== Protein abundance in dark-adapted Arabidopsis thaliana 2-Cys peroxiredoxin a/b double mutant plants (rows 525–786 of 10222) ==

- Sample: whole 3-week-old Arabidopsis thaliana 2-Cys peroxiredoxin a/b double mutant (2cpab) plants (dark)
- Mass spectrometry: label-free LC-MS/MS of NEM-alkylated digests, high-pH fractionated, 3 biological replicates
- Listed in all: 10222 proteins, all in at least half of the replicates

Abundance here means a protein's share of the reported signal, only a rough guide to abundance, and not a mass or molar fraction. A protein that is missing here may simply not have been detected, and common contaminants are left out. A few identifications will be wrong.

gene	accession	description	abundance (%)
AKHSDH2	O81852	Bifunctional aspartokinase/homoserine dehydrogenase 2, chloroplastic	0.036
At3g61260	Q9M2D8	Uncharacterized protein At3g61260	0.036
ISPF	Q9CAK8	2-C-methyl-D-erythritol 2,4-cyclodiphosphate synthase, chloroplastic	0.036
RPL24B	P38666	Large ribosomal subunit protein eL24y	0.036
At3g12390	Q9LHG9	Nascent polypeptide-associated complex subunit alpha-like protein 1	0.036
At4g02580	O22769	NADH dehydrogenase [ubiquinone] flavoprotein 2, mitochondrial	0.036
At3g20820	Q9LT39	Leucine-rich repeat (LRR) family protein	0.036
AT5G24490	Q94K97	30S ribosomal protein	0.036
AT1G21160	C0SUW8	Eukaryotic translation initiation factor 5B	0.036
BCCP1	Q42533	Biotin carboxyl carrier protein of acetyl-CoA carboxylase 1, chloroplastic	0.035
PGI1	Q8H103	Glucose-6-phosphate isomerase 1, chloroplastic	0.035
GRF8	P48348	14-3-3-like protein G-BOX factor 14 kappa	0.035
ALB3	F4IJM1	63 kDa inner membrane family protein	0.035
AT1G76010	Q93VA8	Alba DNA/RNA-binding protein	0.035
TIC62	Q8H0U5	Protein TIC 62, chloroplastic	0.035
FAB2	O22832	Stearoyl-[acyl-carrier-protein] 9-desaturase 7, chloroplastic	0.035
MFP1	Q9LW85	MAR-binding filament-like protein 1	0.035
GLYR1	Q9LSV0	Glyoxylate/succinic semialdehyde reductase 1	0.035
RPS7A	Q9C514	Small ribosomal subunit protein eS7z	0.035
At1g14345	Q949S6	NAD(P)-linked oxidoreductase superfamily protein	0.035
AT4G19570	Q84TH2	Chaperone DnaJ-domain superfamily protein	0.035
At4g10320	F4JLM5	Isoleucine--tRNA ligase, cytoplasmic	0.034
TRR14	Q9SV91	At4g10300	0.034
AT4G27640	Q8W498	ARM repeat superfamily protein	0.034
CLPR4	Q8LB10	ATP-dependent Clp protease proteolytic subunit-related protein 4, chloroplastic	0.034
PP7	Q9FN02	Serine/threonine-protein phosphatase 7	0.034
APS1	Q9LIK9	ATP sulfurylase 1, chloroplastic	0.034
B3GALT4	Q8LEJ9	Probable beta-1,3-galactosyltransferase 4	0.034
TIF3F1	O04202	Eukaryotic translation initiation factor 3 subunit F	0.034
DIR20	Q9C891	Dirigent protein 20	0.034
SAPX	F4JFY5	L-ascorbate peroxidase	0.034
UPM1	Q42606	S-adenosyl-L-methionine-dependent uroporphyrinogen III methyltransferase, chloroplastic	0.033
CCOAOMT1	O49499	Caffeoyl-CoA O-methyltransferase 1	0.033
UP3	Q9SIP1	Stress-response A/B barrel domain-containing protein UP3	0.033
NHL3	Q9FNH6	NDR1/HIN1-like protein 3	0.033
RPL38A	O22860	Large ribosomal subunit protein eL38z/eL38y	0.033
At3g03920	Q8VZT0	Putative H/ACA ribonucleoprotein complex subunit 1-like protein 1	0.033
RPS10	Q9LK61	Small ribosomal subunit protein uS10c	0.033
PUR2	P52420	Phosphoribosylamine--glycine ligase, chloroplastic	0.033
ACBP4	Q9MA55	Acyl-CoA-binding domain-containing protein 4	0.033
GPX2	O04922	Probable glutathione peroxidase 2	0.033
PDIL2-1	O22263	Protein disulfide-isomerase like 2-1	0.033
At3g23600	Q9LUG8	AT3g23600/MDB19_9	0.032
SPHK2	F2Y4A3	Sphingosine kinase 2	0.032
CML12	P25071	Calmodulin-like protein 12	0.032
TUBB4	P24636	Tubulin beta-4 chain	0.032
CYP74A	Q96242	Allene oxide synthase, chloroplastic	0.032
RANBP1A	Q9LMK7	Ran-binding protein 1 homolog a	0.032
atpI	P56758	ATP synthase subunit a, chloroplastic	0.032
At2g20360	Q9SK66	NADH dehydrogenase [ubiquinone] 1 alpha subcomplex subunit 9, mitochondrial	0.032
PPD6	Q9LXX5	PsbP domain-containing protein 6, chloroplastic	0.032
FTSH6	Q1PDW5	ATP-dependent zinc metalloprotease FTSH 6, chloroplastic	0.032
CYFBP	Q9MA79	Fructose-1,6-bisphosphatase, cytosolic	0.032
CYS1	Q945Q1	Cysteine proteinase inhibitor 1	0.032
At5g52840	Q9FLX7	Probable NADH dehydrogenase [ubiquinone] 1 alpha subcomplex subunit 5, mitochondrial	0.032
At2g20050	F4IUD7	protein-serine/threonine phosphatase	0.032
RPL18B	P42791	Large ribosomal subunit protein eL18y	0.032
DBP	O80837	Remorin	0.032
FDC1	O23344	Ferredoxin C 1, chloroplastic	0.032
CYP71B12	Q9ZU07	Cytochrome P450 71B12	0.032
GDSL1	A0A1P8ASL8	GDSL-like Lipase/Acylhydrolase superfamily protein	0.032
FKBP16-4	Q9SR70	Peptidyl-prolyl cis-trans isomerase FKBP16-4, chloroplastic	0.032
PNSL5	Q9ASS6	Photosynthetic NDH subunit of lumenal location 5, chloroplastic	0.032
CSLB06	A0A1P8B5D7	Cellulose synthase-like B6	0.031
OVA9	Q8W4F3	Glutamine--tRNA ligase, cytoplasmic	0.031
HEL	P43082	Hevein-like preproprotein	0.031
APY2	Q9SPM5	Apyrase 2	0.031
DL4250W	Q84W12	At4g16450	0.031
MPPalpha1	Q9ZU25	Probable mitochondrial-processing peptidase subunit alpha-1, mitochondrial	0.031
PSAD2	Q9SA56	Photosystem I reaction center subunit II-2, chloroplastic	0.031
CYSC1	Q9S757	Bifunctional L-3-cyanoalanine synthase/cysteine synthase C1, mitochondrial	0.031
RPS12C	Q9SKZ3	Small ribosomal subunit protein eS12y	0.031
LIL3.1	Q9SYX1	Light-harvesting complex-like protein 3 isotype 1, chloroplastic	0.031
PLAT1	O65660	PLAT domain-containing protein 1	0.031
SHD	F4JQ55	Chaperone protein htpG family protein	0.031
PBP1	O04314	PYK10-binding protein 1	0.031
RH3	Q8L7S8	DEAD-box ATP-dependent RNA helicase 3, chloroplastic	0.031
MLP43	Q9SSK5	MLP-like protein 43	0.031
DHAR3	Q8LE52	Glutathione S-transferase DHAR3, chloroplastic	0.031
SCY1	Q38885	Preprotein translocase subunit SCY1, chloroplastic	0.03
Lhb1B1	Q39142	Chlorophyll a-b binding protein, chloroplastic	0.03
RPS13B	P59224	Small ribosomal subunit protein uS15y	0.03
RD21A	P43297	Cysteine proteinase RD21A	0.03
TUBB5	P29513	Tubulin beta-5 chain	0.03
HINT1	Q8GUN2	Adenylylsulfatase HINT1	0.03
At2g32640	Q0WVA1	Lycopene beta/epsilon cyclase protein	0.03
DTC	Q9C5M0	Mitochondrial dicarboxylate/tricarboxylate transporter DTC	0.03
SIR	Q9LZ66	Assimilatory sulfite reductase (ferredoxin), chloroplastic	0.03
ATPC	Q96250	ATP synthase subunit gamma, mitochondrial	0.03
RPN6	Q9LP45	26S proteasome non-ATPase regulatory subunit 11 homolog	0.03
PAG1	O23715	Proteasome subunit alpha type-3	0.03
RPS27A	O64650	Small ribosomal subunit protein eS27z	0.03
CLPR2	Q9XJ36	ATP-dependent Clp protease proteolytic subunit-related protein 2, chloroplastic	0.03
RGGA	O23523	RGG repeats nuclear RNA binding protein A	0.029
RPL14A	Q9SIM4	Large ribosomal subunit protein eL14z	0.029
CRD1	Q9M591	Magnesium-protoporphyrin IX monomethyl ester [oxidative] cyclase, chloroplastic	0.029
CGR2	Q9M2Y6	Probable pectin methylesterase CGR2	0.029
DL4605C	F4JNE3	Pleckstrin homology (PH) domain-containing protein	0.029
LPA3	Q8H0W0	Protein LPA3	0.029
CP33C	A8MS54	RNA-binding (RRM/RBD/RNP motifs) family protein	0.029
At4g15545	Q93W28	Uncharacterized protein At4g15545	0.029
AT1G36390	Q9C8X4	GrpE protein homolog	0.029
OST48	Q944K2	Dolichyl-diphosphooligosaccharide--protein glycosyltransferase 48 kDa subunit	0.029
GAPC2	Q9FX54	Glyceraldehyde-3-phosphate dehydrogenase GAPC2, cytosolic	0.029
DRP1A	P42697	Phragmoplastin DRP1A	0.029
GSTL3	Q9LZ06	Glutathione S-transferase L3	0.029
RPL32B	Q9FHG2	Large ribosomal subunit protein eL32y	0.029
BG_PPAP	F4K020	glucan endo-1,3-beta-D-glucosidase	0.029
NAD9	Q95748	NADH dehydrogenase [ubiquinone] iron-sulfur protein 3	0.029
NADP-ME2	Q9LYG3	NADP-dependent malic enzyme 2	0.029
CYP96A1	O22189	Cytochrome P450, family 96, subfamily A, polypeptide 1	0.029
At2g20420	O82662	Succinate--CoA ligase [ADP-forming] subunit beta, mitochondrial	0.028
At1g29660	Q9C7N5	GDSL esterase/lipase At1g29660	0.028
RPS31	O80439	Small ribosomal subunit protein bTHXc	0.028
P3B	B3H4N7	60S acidic ribosomal protein family	0.028
MSRB2	Q9C5C8	Peptide methionine sulfoxide reductase B2, chloroplastic	0.028
PFK2	Q9FIK0	ATP-dependent 6-phosphofructokinase 2	0.028
CYN	O22683	Cyanate hydratase	0.028
FRO1	Q9FJW4	NADH dehydrogenase [ubiquinone] iron-sulfur protein 4, mitochondrial	0.028
CYTB5-E	Q42342	Cytochrome b5 isoform E	0.028
GSTF7	Q9SRY5	Glutathione S-transferase F7	0.028
METK3	Q9SJL8	S-adenosylmethionine synthase 3	0.028
UPP	Q9M336	Uracil phosphoribosyltransferase, chloroplastic	0.028
PNSL3	Q9SGH4	Photosynthetic NDH subunit of lumenal location 3, chloroplastic	0.028
WIN1	Q9M8M7	Acetylornithine aminotransferase, chloroplastic/mitochondrial	0.028
APT1	F4HSX1	adenine phosphoribosyltransferase	0.028
GRF5	P42645	14-3-3-like protein GF14 upsilon	0.028
PBA1	Q8LD27	Proteasome subunit beta type-6	0.028
HSP70-9	Q8GUM2	Heat shock 70 kDa protein 9, mitochondrial	0.028
FER3	Q9LYN2	Ferritin-3, chloroplastic	0.028
IMDH1	Q9FMT1	3-isopropylmalate dehydrogenase 1, chloroplastic	0.027
At1g73230	Q9CAT7	Nascent polypeptide-associated complex subunit beta	0.027
MS2	Q9SRV5	5-methyltetrahydropteroyltriglutamate--homocysteine methyltransferase 2	0.027
At1g57720	Q9FVT2	Probable elongation factor 1-gamma 2	0.027
EBP1	Q96327	ERBB-3 BINDING PROTEIN 1	0.027
At5g13850	Q6ICZ8	Nascent polypeptide-associated complex subunit alpha-like protein 3	0.027
PYG7	B9DHG0	Tetratricopeptide repeat domain-containing protein PYG7, chloroplastic	0.027
At1g09620	F4I116	Leucine--tRNA ligase, cytoplasmic	0.027
PKP2	Q9FLW9	Plastidial pyruvate kinase 2	0.027
XCT	Q8H110	Protein XAP5 CIRCADIAN TIMEKEEPER	0.027
KAS1	P52410	3-oxoacyl-[acyl-carrier-protein] synthase I, chloroplastic	0.027
BCE2	Q9M7Z1	Lipoamide acyltransferase component of branched-chain alpha-keto acid dehydrogenase complex, mitochondrial	0.027
RNC1	Q9SZV0	Ribonuclease III domain-containing protein RNC1, chloroplastic	0.027
emb2734	Q93VS8	ARM repeat superfamily protein	0.027
TIP2-1	Q41951	Aquaporin TIP2-1	0.027
RPS26B	Q8LPJ7	Small ribosomal subunit protein eS26z	0.027
EIF3G1	F4J6A1	Eukaryotic translation initiation factor 3 subunit G	0.027
FES1A	Q84J81	Fes1A	0.027
At3g62900	F4IZK5	CW-type Zinc Finger	0.027
RPS5A	Q9ZUT9	Small ribosomal subunit protein uS7z	0.027
HEME1	Q93ZB6	Uroporphyrinogen decarboxylase 1, chloroplastic	0.027
TIF3E1	Q9C5Z3	Eukaryotic translation initiation factor 3 subunit E	0.027
BGLC1	A0A1P8BG25	Glycosyl hydrolase family protein	0.027
HO1	O48782	Heme oxygenase 1, chloroplastic	0.027
TMN12	F4JRE0	Transmembrane 9 superfamily member 12	0.027
At3g05900	A0A1I9LR13	Neurofilament protein-like protein	0.027
GGPPS1	P34802	Heterodimeric geranylgeranyl pyrophosphate synthase large subunit 1, chloroplastic	0.026
CARB	Q42601	Carbamoyl phosphate synthase arginine-specific large chain, chloroplastic	0.026
NLP3	Q8RUF8	Omega-amidase, chloroplastic	0.026
TL17	A0A1P8BAQ0	Tetratricopeptide repeat (TPR)-like superfamily protein	0.026
RPL36AA	O23290	Large ribosomal subunit protein eL42z/eL42y	0.026
PGD3	Q9FFR3	6-phosphogluconate dehydrogenase, decarboxylating 3, chloroplastic	0.026
FTRA2	A0A1P8BDN6	Ferredoxin/thioredoxin reductase subunit A (Variable subunit) 2	0.026
CPEFG	Q9SI75	Elongation factor G, chloroplastic	0.026
PDIL1-4	Q9FF55	Protein disulfide isomerase-like 1-4	0.026
HP30-1	Q9SCK3	Chloroplastic import inner membrane translocase subunit HP30-1	0.026
At5g47840	Q9FIJ7	Adenylate kinase 2, chloroplastic	0.026
HVT1	F4INY4	DExH-box ATP-dependent RNA helicase DExH6	0.026
At2g25970	O82762	F17H15.1/F17H15.1	0.026
ML3	Q9FF98	MD-2-related lipid-recognition protein 3	0.026
L18AB	A0A1P8AY36	Ribosomal protein L18ae/LX family protein	0.026
MBD10	Q9XI36	Methyl-CpG-binding domain-containing protein 10	0.026
AAE3	Q9SMT7	Oxalate--CoA ligase	0.026
At3g26450	Q9LIN0	Major latex protein, putative	0.026
ACO4	Q06588	1-aminocyclopropane-1-carboxylate oxidase 4	0.026
PGRL1A	Q8H112	PGR5-like protein 1A, chloroplastic	0.025
RAD23D	Q84L30	Ubiquitin receptor RAD23d	0.025
At1g09130	F4HZE0	ATP-dependent Clp protease proteolytic subunit	0.025
PURA	Q96529	Adenylosuccinate synthetase, chloroplastic	0.025
SVB	Q9FXB0	At1g56580/F25P12_18	0.025
RD2	Q9SIJ8	Adenine nucleotide alpha hydrolases-like superfamily protein	0.025
At4g24930	Q9SW33	Thylakoid lumenal 17.9 kDa protein, chloroplastic	0.025
CDC2C	B5X564	Cyclin-dependent kinase C-2 C	0.025
At1g15140	Q9XI55	F9L1.8 protein	0.025
RPS26A	P49206	Small ribosomal subunit protein eS26y	0.025
UGT76B1	Q9C768	UDP-glycosyltransferase 76B1	0.025
At4g20750	A0A1P8B7H4	NAD(P)-binding Rossmann-fold superfamily protein	0.025
ACO3	Q9SIB9	Aconitate hydratase 3, mitochondrial	0.025
PRF1	Q42449	Profilin-1	0.025
CPN10	P34893	10 kDa chaperonin, mitochondrial	0.025
At3g21600	A0A1I9LSF2	Senescence/dehydration-associated protein-like protein	0.025
NAGK	Q9SCL7	Acetylglutamate kinase, chloroplastic	0.024
ECA1	P92939	Calcium-transporting ATPase 1, endoplasmic reticulum-type	0.024
At1g52510	Q8VZ57	Alpha/beta-Hydrolases superfamily protein	0.024
MRG1	Q94C32	Protein MRG1	0.024
MPT3	Q9FMU6	Mitochondrial phosphate carrier protein 3, mitochondrial	0.024
At4g31790	O81769	Probable diphthine methyl ester synthase	0.024
BOU	Q93XM7	Mitochondrial carnitine/acylcarnitine carrier-like protein	0.024
AT2G32240	F4ISU2	Early endosome antigen	0.024
PIN1	Q9SL42	Peptidyl-prolyl cis-trans isomerase Pin1	0.024
At2g21385/F3K23.12	Q94AU3	Expressed protein	0.024
HSP70-1	P22953	Heat shock 70 kDa protein 1	0.024
RPT3	Q9SEI4	26S proteasome regulatory subunit 6B homolog	0.024
RH7	Q39189	DEAD-box ATP-dependent RNA helicase 7	0.024
At5g16060/F1N13_200	Q9LFR9	COX assembly mitochondrial protein	0.024
ASP1	P46643	Aspartate aminotransferase, mitochondrial	0.024
VHA-F	Q9ZQX4	V-type proton ATPase subunit F	0.024
PAB4	O22173	Polyadenylate-binding protein 4	0.024
At5g19950	F4K2P4	Tudor domain protein (DUF1767)	0.024
At2g14610	P33154	Pathogenesis-related protein 1	0.024
VHA-D	Q9XGM1	V-type proton ATPase subunit D	0.024
PGMP	Q9SCY0	Phosphoglucomutase, chloroplastic	0.024
RPN10	P55034	26S proteasome non-ATPase regulatory subunit 4 homolog	0.024
XYL1	Q9S7Y7	Alpha-xylosidase 1	0.024
At1g30730	Q9SA88	Berberine bridge enzyme-like 11	0.024
QCR7-1	Q9SUU5	Cytochrome b-c1 complex subunit 7-1, mitochondrial	0.024
PAP4	Q9LU85	Probable plastid-lipid-associated protein 4, chloroplastic	0.024
PMM	O80840	Phosphomannomutase	0.024
At5g08180	Q9LEY9	H/ACA ribonucleoprotein complex subunit 2-like protein	0.024
AT3G22520	Q9LJ94	Spindle assembly abnormal protein	0.023
RRP45B	Q9M209	Exosome complex component RRP45B	0.023
AT3G19240	Q9LJK5	Dem protein	0.023
MPK15	Q9C9U4	Mitogen-activated protein kinase 15	0.023
ABCE2	Q8LPJ4	ABC transporter E family member 2	0.023
At2g30620	P26569	Histone H1.2	0.023
RPS19C	Q9FNP8	Small ribosomal subunit protein eS19x	0.023
SBE2.2	Q9LZS3	1,4-alpha-glucan-branching enzyme 2-2, chloroplastic/amyloplastic	0.023
NAP1;1	Q9SZI2	Nucleosome assembly protein 1;1	0.023
EIF2B	Q41969	Eukaryotic translation initiation factor 2 subunit beta	0.023
At5g08670	P83483	ATP synthase subunit beta-1, mitochondrial	0.023
ALATS	P36428	Alanine--tRNA ligase	0.023
At2g44920	O22160	Thylakoid lumenal 15 kDa protein 1, chloroplastic	0.023
CLPT1	Q93WL3	ATP-dependent Clp protease ATP-binding subunit CLPT1, chloroplastic	0.023
NAI2	Q9LSB4	TSA1-like protein	0.023
At4g39200	B3H4B6	40S ribosomal protein S25	0.023
RPL7D	Q9LHP1	Large ribosomal subunit protein uL30w	0.023
PPC2	Q5GM68	Phosphoenolpyruvate carboxylase 2	0.023
MGO3.1	A0A1P8BGJ5	Protein PXR1-like	0.023
PEX11D	O80845	Peroxisomal membrane protein 11D	0.022
RPL10C	Q93W22	Large ribosomal subunit protein uL16x	0.022
CIP111	Q9LET7	Calmodulin-interacting protein 111	0.022
OMR1	Q9ZSS6	Threonine dehydratase biosynthetic, chloroplastic	0.022
CYP37	P82869	Peptidyl-prolyl cis-trans isomerase CYP37, chloroplastic	0.022
ycf3	P61843	Photosystem I assembly protein Ycf3	0.022
IIL1	Q94AR8	3-isopropylmalate dehydratase large subunit, chloroplastic	0.022
F21O3.19	Q9SRR8	2Fe-2S ferredoxin-like superfamily protein	0.022
NRPC2	F4KD38	DNA-directed RNA polymerase III subunit 2	0.022
GRF7	Q96300	14-3-3-like protein GF14 nu	0.022
At1g06690	Q94A68	Uncharacterized oxidoreductase At1g06690, chloroplastic	0.022
QCR9	Q9LXJ2	Cytochrome b-c1 complex subunit 9, mitochondrial	0.022
PHB3	O04331	Prohibitin-3, mitochondrial	0.022
LRX3	Q9T0K5	Leucine-rich repeat extensin-like protein 3	0.022
At5g28840	Q93VR3	GDP-mannose 3,5-epimerase	0.022
At3g17020	Q9LSP5	AT3g17020/K14A17_14	0.022
IMD3	A0A1P8AUM8	3-isopropylmalate dehydrogenase	0.022
MAP65-1	Q9FLP0	65-kDa microtubule-associated protein 1	0.022
GSTL2	Q9M2W2	Glutathione S-transferase L2, chloroplastic	0.022
F23O10.17	Q9LDI9	At1g69250	0.022
PPD3	Q9S720	PsbP domain-containing protein 3, chloroplastic	0.022
At4g05090	Q9M0Y6	Putative 3'(2'),5'-bisphosphate nucleotidase, mitochondrial	0.022
PAC1	O81148	Proteasome subunit alpha type-4-A	0.022
PAP13	Q8S9M1	Probable plastid-lipid-associated protein 13, chloroplastic	0.022